# SLC27A1, Long-chain-fatty-acid--CoA ligase in Sus scrofa [A0A287BA72]

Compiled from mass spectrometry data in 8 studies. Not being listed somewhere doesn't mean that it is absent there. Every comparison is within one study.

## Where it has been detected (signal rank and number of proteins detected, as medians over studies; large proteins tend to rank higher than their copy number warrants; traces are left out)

- heart: no. 280 of 2400 (1 study)
- heart: no. 630 of 1400 (1 study)
- left ventricle: no. 1700 of 5000 (1 study)
- right ventricle: no. 1700 of 5000 (1 study)
- left atrium: no. 2000 of 5200 (1 study)
- heart left ventricle: no. 1700 of 3500 (1 study)
- right atrium: no. 2000 of 5200 (1 study)
- skeletal muscle: no. 1800 of 3000 (1 study)
- longissimus dorsi muscle: no. 2500 of 5100 (1 study)
- pancreas: no. 3200 of 6900 (1 study)
- cerebral cortex: no. 2600 of 4600 (1 study)
- caudate nucleus: no. 3000 of 5100 (1 study)